# Gallus gallus A0A3Q3AC89 (N6-L-threonylcarbamoyladenine synthase)

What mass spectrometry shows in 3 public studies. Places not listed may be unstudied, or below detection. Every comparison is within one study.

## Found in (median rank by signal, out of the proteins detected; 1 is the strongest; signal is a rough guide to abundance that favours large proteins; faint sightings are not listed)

midbrain: #1700 of 5800 (1 study)
chondrogenic micromass culture: #1800 of 5900 (1 study)
bursa of Fabricius (Gallus gallus with Reticuloendotheliosis virus): #3400 of 5600 (1 study)

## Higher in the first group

chondrogenic micromass cultures from chicken embryonic limb bud chondroprogenitor cells; day 6 vs day 1 of chondrogenic culture: 1.5× (n=3)